# LPU83_pLPU83c_0765 Polar amino acid transport system substrate-binding protein, Rhizobium favelukesii

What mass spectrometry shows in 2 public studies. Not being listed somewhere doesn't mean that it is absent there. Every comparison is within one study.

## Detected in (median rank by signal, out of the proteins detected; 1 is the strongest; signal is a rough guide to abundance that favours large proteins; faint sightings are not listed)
cultured cells	no. 1700 of 3300 (1 study)

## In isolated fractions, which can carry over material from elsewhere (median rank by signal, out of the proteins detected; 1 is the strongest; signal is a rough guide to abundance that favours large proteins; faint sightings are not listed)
cultured cells, culture medium	no. 240 of 1000 (1 study)

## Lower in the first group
cytosolic protein fraction of Rhizobium favelukesii LPU83 cultures | acid stress (pH 4.6) vs neutral pH 7 | 3.7× (n=3)